B4DPY0 (Glutathione peroxidase), Homo sapiens

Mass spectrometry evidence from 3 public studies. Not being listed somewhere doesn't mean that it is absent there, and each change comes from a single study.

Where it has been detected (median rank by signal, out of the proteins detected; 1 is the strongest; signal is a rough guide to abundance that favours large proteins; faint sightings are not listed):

hTERT-BJ-5ta fibroblasts [no. 580 of 2300 (1 study)]
HMC3 cells [no. 1400 of 8200 (1 study)]
coronary artery smooth muscle cells [no. 2500 of 3800 (1 study)]